Title: SPN – Leukosialin in Homo sapiens

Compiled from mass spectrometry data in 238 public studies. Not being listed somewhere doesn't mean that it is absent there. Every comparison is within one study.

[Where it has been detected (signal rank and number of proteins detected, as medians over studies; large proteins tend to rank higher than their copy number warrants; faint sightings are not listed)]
• bone marrow — #140 of 3800 (2 studies, 110 to 180)
• SEM cells — #370 of 8100 (1 study)
• MUTZ-3 cells — #320 of 4200 (1 study)
• HEL cells — #380 of 5500 (1 study)
• blood neutrophils — #410 of 3900 (8 studies, middle half 320 to 710)
• monocyte-derived dendritic cells — #320 of 2100 (1 study)
• MV4-11 cells — #560 of 6300 (6 studies, 52 to 1300)
• leukemic stem/progenitor cells — #670 of 7800 (1 study)
• MOLM-13 cells — #610 of 5800 (3 studies, 340 to 1300)
• H460 cells — #660 of 6500 (1 study)
• CD8+ CAR-T cells — #660 of 6400 (1 study)
• CD8+ T cell clones — #450 of 2800 (1 study)
• OCI-AML2 cells — #620 of 5200 (2 studies, 430 to 820)
• hematopoietic stem cells — #520 of 3500 (1 study)
• CD4+ CAR-T cells — #650 of 5100 (1 study)
• HL-60 cells — #670 of 5400 (5 studies, 360 to 2900)
• mature monocyte-derived dendritic cells — #630 of 3800 (1 study)
• neutrophils — #560 of 2900 (5 studies, 260 to 1900)
• mobilized peripheral blood CD34+ cells — #950 of 8300 (1 study)
• UT-7 cells — #820 of 5900 (1 study)
• ML-2 cells — #850 of 5800 (1 study)
• AMO-1 cells — #810 of 5300 (1 study)
• KG-1a cells — #910 of 6000 (1 study)
• monocyte-derived mature dendritic cells — #740 of 3900 (1 study)
• PL-21 cells — #920 of 5700 (1 study)
• RS4;11 cells — #960 of 5800 (1 study)
• SET-2 cells — #1000 of 5900 (1 study)
• mature monocyte-derived dendritic cells (Homo sapiens with human herpesvirus 2) — #830 of 3800 (1 study)
• ME-1 cells — #1000 of 5800 (1 study)
• K562 cells — #1100 of 6100 (21 studies, middle half 860 to 1800)
• PLB-985 cells — #1100 of 5900 (1 study)
• AML cells — #1100 of 5800 (4 studies, 430 to 3600)
• mature monocyte-derived dendritic cells (Homo sapiens with human herpesvirus 1) — #900 of 3800 (1 study)
• pelvis — #1100 of 5400 (1 study)
• monocyte-derived mature dendritic cells (Homo sapiens with Human alphaherpesvirus 1) — #930 of 3900 (1 study)
• CD4+ T cells — #1100 of 5200 (4 studies, 790 to 1600)
• monocyte-derived mature dendritic cells (Homo sapiens with Human alphaherpesvirus 2) — #940 of 3900 (1 study)
• THP-1 cells — #1000 of 4400 (20 studies, middle half 660 to 1800)
• activated CD4+ T cells — #900 of 3400 (1 study)
• EOL-1 cells — #1200 of 5900 (1 study)
• MM6 cells — #1200 of 5900 (1 study)
• THP-1 macrophages — #1100 of 4800 (6 studies, 210 to 1800)
• THP-1 cells (Homo sapiens with Mycobacterium marinum) — #880 of 3100 (1 study)
• OPM-2 cells — #1500 of 8100 (1 study)
• vertebra — #1200 of 5700 (1 study)
• Mono-Mac-6 cells — #1300 of 6000 (1 study)
• SKM-1 cells — #1300 of 6000 (1 study)
• gingival crevicular fluid (Homo sapiens with microbial community) — #820 of 2500 (1 study)
• microglia — #1400 of 7200 (1 study)
• U937 cells — #1200 of 5400 (6 studies, 280 to 2900)
• CD8+ T cells — #780 of 2100 (3 studies, 460 to 940)
• bronchoalveolar lavage fluid — #990 of 3300 (2 studies, 970 to 1000)
• MEG-01 cells — #1500 of 7300 (2 studies, 1400 to 1500)
• KBM-7 cells — #1600 of 7500 (1 study)
• OCI-AML3 cells — #1200 of 4300 (3 studies, 280 to 1400)
• conventional CD4+ T cells — #1000 of 3000 (1 study)
• CD3+ T cells — #1000 of 3100 (1 study)
• OCI-AML5 cells — #1400 of 5900 (1 study)
• KG-1 cells — #1500 of 6000 (1 study)
• Kasumi-1 cells — #1300 of 4500 (3 studies, 290 to 2300)
• T cells — #1200 of 3900 (6 studies, 480 to 2300)
• regulatory T cells — #1100 of 3100 (1 study)
• induced regulatory T cells — #1200 of 3500 (1 study)
• LOUCY cells — #1200 of 3600 (1 study)
• CD34+ bone marrow cells — #1300 of 4100 (1 study)
• HMy2.C1R cells — #1800 of 7700 (1 study)
• intermediate monocytes — #1300 of 4100 (1 study)
• iPSC-derived macrophages — #1200 of 3400 (2 studies, 600 to 1800)
• tumor-associated macrophages — #1400 of 4700 (2 studies, 1400 to 1500)
• T2 cells — #1500 of 4700 (1 study)
• SIG-M5 cells — #1600 of 5800 (1 study)
• monocytes — #1200 of 3000 (3 studies, 550 to 1700)
• CCRF-CEM cells — #1300 of 3600 (1 study)
• low-density neutrophils — #1300 of 3200 (1 study)
• bone marrow leukemic blasts — #1000 of 2200 (1 study)
• umbilical cord blood — #1000 of 2200 (1 study)
• SD-1 cells — #1700 of 5700 (1 study)
• Jurkat cells — #1900 of 6500 (14 studies, middle half 1500 to 2200)
• adipose tissue mast cells — #1300 of 3000 (1 study)
• platelets — #1400 of 3500 (4 studies, 1400 to 1700)
• P12-ICHIKAWA cells — #1400 of 3300 (1 study)
• monocyte-derived macrophages — #1700 of 5000 (8 studies, middle half 820 to 2400)
• bone marrow plasma cells — #1600 of 4400 (2 studies, 400 to 2800)
• thrombus — #1200 of 2300 (1 study)
• CD4+CCR6+ T cells — #1700 of 5000 (1 study)
• memory T cells — #1900 of 5500 (1 study)
• pelvis bone marrow — #1800 of 5500 (1 study)
• acute myeloid leukemia cells — #1700 of 4300 (1 study)
• JeKo-1 cells — #1900 of 5500 (1 study)
• ALL-SIL cells — #1500 of 3300 (1 study)
• lymphoblastoid cells — #1600 of 3600 (2 studies, 1500 to 1600)
• MOLT-16 cells — #1500 of 3400 (1 study)
• HEL92.1.7 cells — #2000 of 5800 (1 study)
• ovarian tumor — #2500 of 8900 (1 study)
• naive T cells — #2000 of 5400 (1 study)
• intestine — #1200 of 2200 (1 study)
• SUP-T1 cells — #1400 of 2700 (2 studies, 1100 to 1700)
• NB4 cells — #1900 of 4900 (2 studies, 1600 to 2200)
• AML blasts — #2100 of 5800 (2 studies, 1500 to 2700)
• peripheral blood mononuclear cells — #2100 of 5900 (5 studies, 710 to 3400)
• PEER cells — #1600 of 3400 (1 study)
• skin mast cells — #1500 of 2900 (1 study)
• Ramos cells — #2100 of 5400 (2 studies, 1400 to 2700)
• rectal cancer — #1800 of 4000 (1 study)
• MOLT-4 cells — #2200 of 5600 (2 studies, 1900 to 2500)
• KARPAS-45 cells — #1700 of 3400 (1 study)
• chronic lymphocytic leukemia cells — #1900 of 4000 (2 studies, 1300 to 2500)
• HPB-ALL cells — #1700 of 3200 (1 study)
• colorectal tumor — #3000 of 10000 (1 study)
• lymphoma cell lines — #3100 of 9100 (1 study)
• head and neck squamous cell carcinoma tumor — #3100 of 9200 (1 study)
• sputum — #1600 of 2600 (1 study)
• peripheral blood leukocytes — #2100 of 4100 (1 study)
• skull — #2300 of 5100 (1 study)
• blood platelets — #1900 of 3200 (3 studies, 1200 to 2300)
• vertebra bone marrow — #2500 of 5400 (1 study)
• Burkitt lymphoma tumor — #2400 of 4900 (1 study)
• U1 cells (Homo sapiens with Human immunodeficiency virus 1) — #2800 of 6400 (1 study)
• T-ALL cells — #3000 of 7500 (1 study)
• iPSC-derived microglia — #2900 of 6700 (2 studies, 2300 to 3600)
• thymus — #2000 of 3100 (1 study)
• breast tumor — #3100 of 6700 (1 study)
• HSB-2 cells — #2200 of 3300 (1 study)
• 3D bone model — #2200 of 3300 (1 study)
• blood — #2200 of 3400 (1 study)
• melanoma — #3200 of 6100 (2 studies, 1800 to 4500)
• lung — #3800 of 8800 (3 studies, 1800 to 3900)
• TEX cells — #3500 of 6800 (1 study)
• CD34+ hematopoietic stem/progenitor cells — #3600 of 7000 (1 study)
• THP-1 cells (Homo sapiens with Semliki Forest virus) — #3200 of 4900 (1 study)
• mesenchymal stem cells — #4000 of 7500 (1 study)
• LP-1 cells — #4200 of 8100 (1 study)
• NCI-H929 cells — #4400 of 8500 (1 study)
• NALM-6 cells — #4400 of 8100 (1 study)
• SW480 cells — #4400 of 7900 (1 study)
• SW620 cells — #4500 of 7900 (1 study)
• metastatic pancreatic ductal adenocarcinoma tumor — #4400 of 7000 (1 study)
• HT-1080 cells — #5100 of 8900 (1 study)
• liver metastasis — #4600 of 7000 (1 study)
• thoracic aorta — #4600 of 6800 (1 study)
• pancreatic tumor — #5300 of 8200 (2 studies, 4800 to 5900)

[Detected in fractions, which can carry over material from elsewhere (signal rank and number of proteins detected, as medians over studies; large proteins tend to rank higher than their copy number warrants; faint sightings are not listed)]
• SEM cells, cell surface — #3 of 2400 (1 study)
• BV-173 cells, cell surface — #5 of 2500 (1 study)
• TOM-1 cells, cell surface — #5 of 2300 (1 study)
• BEL-1 cells, cell surface — #7 of 2300 (1 study)
• SUP-B15 cells, cell surface — #8 of 2300 (1 study)
• B-ALL cell lines, cell surface — #6 of 750 (1 study)
• KOPN-8 cells, cell surface — #15 of 2100 (1 study)
• plasma cells, cell surface — #22 of 3500 (1 study)
• RS4;11 cells, cell surface — #26 of 2600 (1 study)
• REH cells, cell surface — #29 of 2300 (1 study)
• CD4+ T cells, cell surface — #13 of 420 (1 study)
• AMO-1 cells, cell surface — #37 of 2600 (3 studies, 14 to 43)
• EBV B lymphoblastoid cells, cell surface — #40 of 2700 (1 study)
• ARH-77 cells, cell surface — #42 of 2500 (1 study)
• THP-1 cells, cell surface — #22 of 540 (1 study)
• monocytes, cell surface — #31 of 500 (1 study)
• PLB-985 cells, extracellular vesicles — #55 of 1500 (1 study)
• BJAB cells, cell surface — #45 of 940 (1 study)
• CD14+ monocytes, cell surface — #33 of 500 (1 study)
• MOLM-14 cells, extracellular vesicles — #87 of 2800 (1 study)
• Jurkat cells, extracellular vesicles — #110 of 4100 (2 studies, 98 to 120)
• PLB-985 cells, extracellular vesicles (Homo sapiens with Aspergillus fumigatus) — #67 of 1500 (1 study)
• myeloma cell lines, cell surface — #58 of 850 (1 study)
• natural killer cells, extracellular vesicles — #55 of 700 (1 study)
• L363 cells, cell surface — #150 of 3000 (1 study)
• regulatory T cells, extracellular vesicles — #80 of 840 (1 study)
• CD8+ T cells, extracellular vesicles — #86 of 580 (1 study)
• CD4+ T cells, extracellular vesicles — #120 of 1000 (1 study)
• A3.01 cells, extracellular vesicles — #140 of 770 (1 study)
• blood plasma, extracellular vesicles — #210 of 1200 (2 studies, 180 to 230)
• monocyte-derived macrophages, cell surface — #190 of 890 (1 study)
• KG-1a cells, SMA-resistant membranes — #380 of 2700 (1 study)
• K562 cells, mitochondria insoluble fraction — #410 of 2700 (1 study)
• bone marrow, extracellular vesicles — #250 of 950 (1 study)
• monocyte-derived macrophages, culture medium — #260 of 930 (1 study)
• apoptotic bodies, extracellular vesicles — #500 of 2200 (1 study)
• K562 cells, lysosomes — #650 of 3700 (1 study)
• BLaER1 cells, chromatin — #840 of 4800 (1 study)

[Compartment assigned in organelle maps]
• plasma membrane — THP-1 cells

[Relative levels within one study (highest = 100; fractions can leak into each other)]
• haematopoietic and lymphoid cancer cell lines 100, urinary tract cancer cells 7, soft tissue cancer cell lines 7, esophagus cancer cell lines 6, down to autonomic ganglia cancer cell lines 3
• Kupffer cells 100
• TOM-1 cells cell surface 100, SEM cells cell surface 98, SUP-B15 cells cell surface 49, BEL-1 cells cell surface 40, down to RS4;11 cells cell surface 12
• MOLM-13 cells 100, OCI-AML2 cells 71, UT-7 cells 69, MV4-11 cells 67, down to Kasumi-1 cells 15
• Jurkat cells 100, CAL-33 cells 4
• pelvis 100, vertebra 95, skull 44
• K562 cells 100, Jurkat cells 45
• NOMO-1 cells 100, MOLM-16 cells 80, K562 cells 41

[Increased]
• primary B cells isolated from human peripheral blood and cultured; EBV infection (4 days) vs uninfected: 5.6x (n=3)
• primary B cells isolated from human peripheral blood and cultured; EBV infection (7 days) vs uninfected: 11x (n=3)
• primary B cells isolated from human peripheral blood and cultured; EBV infection (14 days) vs uninfected: 16x (n=3)
• primary B cells isolated from human peripheral blood and cultured; EBV infection (28 days) vs uninfected: 15x (n=3)
• large extracellular vesicles isolated from blood plasma of healthy adults; 7 days storage vs immediate processing, citrate tube: 3x (n=3)
• human Jurkat T cells; activation for 6 h vs unstimulated: 1.6x (n=3)
• human Jurkat T cells; activation for 18 h vs unstimulated: 1.7x (n=3)
• lysosomes isolated by Lyso-IP from human K562 CRISPRi cells (total lysosomal extract); ATP6V1E1 knockdown vs non-targeting control: 1.5x (n=3)
• surface proteins of human monocyte-derived macrophages differentiated in culture from CD14+ blood monocytes; interleukin-4 (M2a polarisation) vs M-CSF-only control: 2.5x (n=2)
• in vitro polarized macrophages derived from blood monocytes of healthy donors; M1 polarization (LPS + IFN-gamma) vs M2 polarization (IL-4 + IL-13): 3.3x (n=3)
• PMA-differentiated human THP-1 macrophages; MVA infection (12 h) vs mock-infected (12 h): 1.7x (n=2)
• PMA-differentiated human THP-1 macrophages; MVA infection with cytosine arabinoside (12 h) vs mock-infected (12 h): 1.7x (n=2)
• PMA-differentiated human THP-1 macrophages; M2-like polarization (IL-4 + IL-13) vs M0 macrophages: 1.7x (n=3)

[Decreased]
• human HL-60 acute myeloid leukemia cells; venetoclax-azacitidine resistant subline vs parental: 1.8x (n=4)
• human hiPSC-derived Ngn2-induced neurons vs human hiPSCs; Ngn2-induced neurons (18 days) vs hiPSCs: 59x (n=2)
• human JeKo-1 mantle cell lymphoma cells with CRISPR activation; CTL019 CAR-T cells (3 days) vs no CAR-T cells, non-targeting control: 1.7x (n=3)
• human K562 cells with SNORD127 gene inactivated; PMA vs untreated, in SNORD127-inactivated cells: 1.9x (n=3)
• human K562 cells with SNORD98 gene inactivated; PMA vs untreated, in SNORD98-inactivated cells: 1.6x (n=4)
• human K562 cells with SNORD91A gene inactivated; PMA vs untreated, in SNORD91A-inactivated cells: 1.6x (n=4)
• human K562 chronic myeloid leukemia cells and their imatinib-resistant derivative ImR; imatinib-resistant ImR vs parental K562, both drug-free: 2.3x (n=4)
• lung tissue of non-small cell lung cancer patients; lung tumor vs normal tumor-adjacent tissue: 1.8x (n=25)
• IL-2 expanded human MAIT cells isolated from blood and cultured; stimulation (anti-CD3/CD28, IL-12, IL-18, 18 h) vs IL-2 only: 1.6x (n=4)
• human MOLM-14 acute myeloid leukemia cells; 100 nM crenolanib vs DMSO control: 1.7x (n=3)
• extracellular vesicles secreted by human MOLM-14 acute myeloid leukemia cells; 100 nM crenolanib vs DMSO control: 2.5x (n=3)
• extracellular vesicles secreted by human MOLM-14 acute myeloid leukemia cells; 10 nM crenolanib plus 50 nM HPI-1 vs DMSO control: 2.1x (n=3)
• primary human monocyte-derived macrophages differentiated in vitro from blood CD14+ monocytes; M2a (M-CSF, then IL-4 and IL-13) vs M1 (GM-CSF, then LPS and IFN-γ): 17x (n=4)
• in vitro stimulated primary human T cells; chronic vs acute stimulation at day 6: 2.6x (n=3)
• in vitro stimulated primary human T cells; chronic vs acute stimulation at day 8: 2.4x (n=3)
• undifferentiated human THP-1 monocytic cells; 20 nm ammonium gold nanoparticles (15 µg/mL, 24 h) vs untreated: 1.8x (n=3)
• human THP-1 monocytic cells; LPS (100 ng/ml, 24 h) vs untreated: 1.9x (n=3)
• human THP-1 cells; Semliki Forest virus infection vs mock: 3.9x (n=4)
• PMA-differentiated human THP-1 macrophages vs human THP-1 cells; PMA-differentiated M0 macrophages vs undifferentiated THP-1 monocytes: 3.3x (n=3)
• human U1 promonocytic cells latently infected with HIV-1; prostratin vs untreated: 1.4x (n=3)
• human U1 promonocytic cells latently infected with HIV-1; DON plus prostratin vs untreated: 1.3x (n=3)
• human U937 promonocytic cells; prostratin vs untreated: 1.5x (n=3)
• human U937 promonocytic cells; DON plus prostratin vs untreated: 1.4x (n=3)
• human WERI-RB1 retinoblastoma cells; etoposide-resistant WERI-ETOR vs parental WERI-RB1: 2.3x (n=5)

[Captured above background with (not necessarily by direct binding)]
• human cerebrospinal fluid peptides in the flow-through of mixed-mode anion exchange glycopeptide enrichment; nanoparticle set A enrichment vs no nanoparticles: quantified only in Nanoparticle A (n=2)
• StcE E447D mucin pull-downs from human K562 leukemia cell lysate vs human K562 leukemia cell lysate; StcE E447D pull-down vs unenriched lysate: 3000x (n=3)
• KMT2A-rearranged B-cell precursor acute lymphoblastic leukemia patient-derived xenograft cells isolated from spleens of NSG mice; surface biotinylation pull-down vs non-biotinylated control: quantified only in Biotinylated (n=11)

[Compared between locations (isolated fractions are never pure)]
• Homo sapiens CD4+ T cells; membrane/organelle fraction vs cytosol, resting cells: 3.3x higher (n=3)
• Homo sapiens; CD8+ T cells vs B cells: quantified only in CD8 T cells (n=4)
• extracellular vesicles from conditioned medium of human Jurkat cells; 30,000 g pellet vs 10,000 g pellet: 1.8x higher (n=3)
• extracellular vesicles from conditioned medium of human Jurkat cells; 100,000 g pellet vs 10,000 g pellet: 2.4x higher (n=3)
• Homo sapiens; skull vs pelvis: 2x lower (n=15)
• Homo sapiens; skull vs vertebra: 2.1x lower (n=15)
• human SW620 colorectal cancer cells; small extracellular vesicles vs cell lysate: quantified only in SW620 sEV (n=3)
• human SW620 colorectal cancer cells; large extracellular vesicles vs cell lysate: quantified only in SW620 lEV (n=3)

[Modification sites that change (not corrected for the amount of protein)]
• S291 phosphorylation (P16150): human Jurkat T cells; activation for 15 min vs unstimulated: 5x higher (n=3)
• S291 phosphorylation (P16150): human Jurkat T cells; activation for 6 h vs unstimulated: 7.5x higher (n=3)
• S291 phosphorylation (P16150): human Jurkat T cells; activation for 18 h vs unstimulated: 3.8x higher (n=3)
• S291 phosphorylation (P16150): human skin-derived mast cells cultured from skin; SCF (8 min) vs untreated: 2.1x higher (n=3)
• S291 phosphorylation (P16150): human skin-derived mast cells cultured from skin; SCF (30 min) vs untreated: 2.3x higher (n=3)
• S291 phosphorylation (P16150): human skin-derived mast cells cultured from foreskin tissue; SCF (8 min) vs untreated: 2.1x higher (n=3)
• S291 phosphorylation (P16150): human skin-derived mast cells cultured from foreskin tissue; SCF (30 min) vs untreated: 2.3x higher (n=3)
• S336 phosphorylation (P16150): human BL-2 Burkitt lymphoma cells; 30 min anti-IgM stimulation vs unstimulated, both with DMSO solvent: 1.3x higher (n=2)
• S336 phosphorylation (P16150): human Jurkat T cells; activation for 15 min vs unstimulated: 2.4x higher (n=3)
• S336 phosphorylation (P16150): human Jurkat T cells; activation for 18 h vs unstimulated: 2.3x higher (n=3)
• S336 phosphorylation (P16150): human PANC-1 pancreatic carcinoma cells; vvDD-IL2 vaccinia virus infection vs mock: 1.6x higher (n=4)
• S336 phosphorylation (P16150): human skin-derived mast cells cultured from skin; SCF (8 min) vs untreated: 1.5x higher (n=3)
• S336 phosphorylation (P16150): human skin-derived mast cells cultured from foreskin tissue; SCF (8 min) vs untreated: 1.5x higher (n=3)
• S351 phosphorylation (P16150): mononuclear cells from acute myeloid leukemia patient blood, snap-frozen; overnight delay vs direct processing, both snap-frozen: 1.8x higher (n=2)
• S351 phosphorylation (P16150): human PANC-1 pancreatic carcinoma cells; vvDD-IL2 vaccinia virus infection vs mock: 1.4x higher (n=4)
• S351 and/or S355 phosphorylation (P16150): human OVCAR5 ovarian cancer cells; cisplatin for 24 h vs untreated, V5 control cells: quantified only in V5 cisplatin 24h (n=4)
• S355 phosphorylation (P16150): washed blood platelets from healthy adult volunteers; CRP-XL (10 µg/ml, 5 min) vs resting: 1.7x higher (n=5)
• S355 phosphorylation (P16150): human primary CD8+ T cells; prostaglandin E2 vs untreated: 10x higher (n=5)
• S355 phosphorylation (P16150): human Jurkat T cells; activation for 15 min vs unstimulated: 6.7x higher (n=3)
• S355 phosphorylation (P16150): human Jurkat T cells; activation for 6 h vs unstimulated: 9x higher (n=3)
• S355 phosphorylation (P16150): human Jurkat T cells; activation for 18 h vs unstimulated: 16x higher (n=3)
• S355 phosphorylation (P16150): human PANC-1 pancreatic carcinoma cells; vvDD-IL2 vaccinia virus infection vs mock: 1.4x higher (n=4)
• S365 phosphorylation (P16150): human Jurkat T cells; activation for 18 h vs unstimulated: 2.4x lower (n=3)
• S368 phosphorylation (P16150): washed blood platelets from healthy adult volunteers; CRP-XL (10 µg/ml, 5 min) vs resting: 1.9x lower (n=5)
• S368 phosphorylation (P16150): human Jurkat T cells; activation for 18 h vs unstimulated: 2.2x higher (n=3)
• T341 phosphorylation (P16150): human BL-2 Burkitt lymphoma cells; 30 min anti-IgM stimulation vs unstimulated, both with DMSO solvent: 1.5x higher (n=2)
• T341 phosphorylation (P16150): human Jurkat T cells; activation for 6 h vs unstimulated: 2.9x lower (n=3)
• T341 phosphorylation (P16150): human Jurkat T cells; activation for 18 h vs unstimulated: 2.3x higher (n=3)
• T341 phosphorylation (P16150): mononuclear cells from acute myeloid leukemia patient blood, snap-frozen; overnight delay vs direct processing, both snap-frozen: 3.6x higher (n=2)
• T341 phosphorylation (P16150): human MM.1S multiple myeloma cells; 18 nM carfilzomib (24 h) vs DMSO: 20x higher (n=3)
• T341 phosphorylation (P16150): human PANC-1 pancreatic carcinoma cells; vvDD-IL2 vaccinia virus infection vs mock: 1.4x higher (n=4)
• T341 phosphorylation (P16150): human skin-derived mast cells cultured from skin; SCF (8 min) vs untreated: 4.2x higher (n=3)
• T341 phosphorylation (P16150): human skin-derived mast cells cultured from skin; SCF (30 min) vs untreated: 3x higher (n=3)
• T341 phosphorylation (P16150): human skin-derived mast cells cultured from foreskin tissue; SCF (8 min) vs untreated: 4.2x higher (n=3)
• T341 phosphorylation (P16150): human skin-derived mast cells cultured from foreskin tissue; SCF (30 min) vs untreated: 3x higher (n=3)
• T341 phosphorylation (P16150): CMAS knockout THP-1 macrophages stimulated with LPS; soluble Siglec-9 glycopolypeptide vs vehicle, both with LPS for 5 min: 1.5x lower (n=3)
• T341 phosphorylation (P16150): CMAS knockout THP-1 macrophages stimulated with LPS; lipid-tethered Siglec-9 glycopolypeptide vs vehicle, both with LPS for 5 min: 1.5x lower (n=3)